# narfl (Cytosolic Fe-S cluster assembly factor narfl) in Danio rerio

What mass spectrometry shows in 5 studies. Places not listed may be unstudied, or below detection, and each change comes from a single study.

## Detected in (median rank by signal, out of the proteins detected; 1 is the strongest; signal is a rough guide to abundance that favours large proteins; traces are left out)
  sperm  no. 2300 of 4700 (1 study)
  liver  no. 2700 of 5200 (1 study)
  ventricle  no. 3000 of 5000 (1 study)
  atrium  no. 3200 of 5300 (1 study)
  PAC2 cells  no. 4300 of 6400 (1 study)
  embryo  no. 5000 of 7700 (1 study)